# 2-Aminoheptanoic acid

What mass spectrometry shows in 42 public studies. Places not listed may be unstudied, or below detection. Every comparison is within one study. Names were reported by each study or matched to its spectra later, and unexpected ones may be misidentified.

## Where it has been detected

- blood plasma (Homo sapiens) [13 studies]
- blood serum (Homo sapiens) [5 studies]
- blood serum (Mus musculus) [4 studies]
- feces (Homo sapiens) [3 studies]
- blood plasma (Mus musculus) [3 studies]
- skeletal muscle (Bos taurus) [2 studies]
- right ventricle (Rattus norvegicus) [2 studies]
- edible part (Allium cepa) [1 study]
- edible part (Allium sativum) [1 study]
- edible part (Beta vulgaris) [1 study]
- edible part (Daucus carota) [1 study]
- edible part (Glycine max) [1 study]
- prostate (Homo sapiens) [1 study]
- blood serum (Homo sapiens with Plasmodium falciparum) [1 study]
- liver (Homo sapiens) [1 study]
- cerebrospinal fluid (Homo sapiens) [1 study]
- edible part (Malus domestica) [1 study]
- lung (Mus musculus) [1 study]
- blood plasma (Mus musculus with Plasmodium chabaudi) [1 study]
- Fh1fl/fl cells (Mus musculus) [1 study]
- Fh1-/- cells (Mus musculus) [1 study]
- heart (Mus musculus) [1 study]
- cecal contents (Mus musculus) [1 study]
- colon mucosa (Mus musculus) [1 study]
- bronchoalveolar lavage fluid (Mus musculus) [1 study]
- cerebral cortex (Mus musculus) [1 study]
- rumen fluid (Ovis aries) [1 study]
- edible part (Phaseolus vulgaris) [1 study]
- hippocampus (Rattus norvegicus) [1 study]
- heart (Rattus norvegicus) [1 study]
- adrenal gland (Rattus norvegicus) [1 study]
- blood plasma (Rattus norvegicus) [1 study]
- edible part (Spinacia oleracea) [1 study]

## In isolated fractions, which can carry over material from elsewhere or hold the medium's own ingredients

- cultured cells, culture medium (Veillonella parvula) [1 study]

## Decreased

- low-dose glucagon infusion 71 h vs before infusion [blood plasma of healthy adults with overweight or obesity]: 1.9× (n=11)
- high-dose glucagon infusion 71 h vs before infusion [blood plasma of healthy adults with overweight or obesity]: 3.1× (n=10)
- low-dose glucagon vs placebo, both at 71 h of infusion [blood plasma of healthy adults with overweight or obesity]: 2.8× (n=10)
- high-dose glucagon vs placebo, both at 71 h of infusion [blood plasma of healthy adults with overweight or obesity]: 3.8× (n=10)
- Plasmodium falciparum malaria vs before infection [serum of children]: 1.7× (n=99)
- offspring high-fat diet vs control diet, mothers on control diet [serum of adult male C57BL/6J mice]: 25× (n=7)
- galactooligosaccharide diet vs control diet [serum of adult C57BL/6 mice]: 3.2× (n=5)